# RPL12A, Large ribosomal subunit protein uL11z, Arabidopsis thaliana

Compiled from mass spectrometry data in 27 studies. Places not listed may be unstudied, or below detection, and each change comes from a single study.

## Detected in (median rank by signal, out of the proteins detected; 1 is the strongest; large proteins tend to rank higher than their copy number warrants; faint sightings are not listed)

* seedling (Arabidopsis thaliana with Actinacidiphila cocklensis); no. 84 of 2400 (1 study)
* whole plant; no. 120 of 4900 (3 studies, 120 to 5400)
* seedling (Arabidopsis thaliana with Actinacidiphila bryophytorum); no. 91 of 2400 (1 study)
* shoot; no. 160 of 4800 (2 studies, 96 to 230)
* root; no. 160 of 4800 (5 studies, 28 to 4900)
* embryo; no. 440 of 1900 (1 study)
* seedling; no. 630 of 3900 (8 studies, middle half 120 to 870)
* leaf epidermis (Arabidopsis thaliana with Fusarium graminearum); no. 740 of 3600 (1 study)
* leaf epidermis; no. 800 of 3700 (1 study)

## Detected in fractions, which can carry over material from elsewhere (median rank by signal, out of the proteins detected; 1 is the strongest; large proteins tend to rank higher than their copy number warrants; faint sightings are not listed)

* inflorescence, nuclei-enriched extract; no. 100 of 3200 (1 study)
* shoot, thylakoids; no. 110 of 2600 (1 study)
* rosette, apoplast; no. 74 of 820 (1 study)
* seedling-fungus co-culture, culture medium (Arabidopsis thaliana with Trichoderma harzianum); no. 100 of 560 (1 study)
* leaf, Golgi apparatus; no. 200 of 730 (1 study)
* leaf, chloroplasts; no. 300 of 1400 (1 study)
* root, plasma membrane; no. 580 of 4800 (1 study)
* leaf, cell wall; no. 530 of 2300 (1 study)

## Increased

* G. diazotrophicus PAL5 volatiles (21 days) vs no volatiles [roots of Arabidopsis thaliana seedlings]: 2.1-fold (n=3)

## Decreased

* 300 mM mannitol vs control, 24 h [roots of Arabidopsis thaliana Col-0 seedlings]: 1.6-fold (n=4)
* 150 mM NaCl for 2 days vs untreated, in Col-0 [seedlings of Arabidopsis thaliana Col-0]: 1.7-fold (n=3)

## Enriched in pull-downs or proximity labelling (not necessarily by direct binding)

* ACINUS-VENUS-TurboID pull-down vs YFP-TurboID control pull-down [anti-GFP pull-downs from nucleus-enriched extracts of 10-day-old Arabidopsis thaliana seedlings]: 2.3-fold (n=3)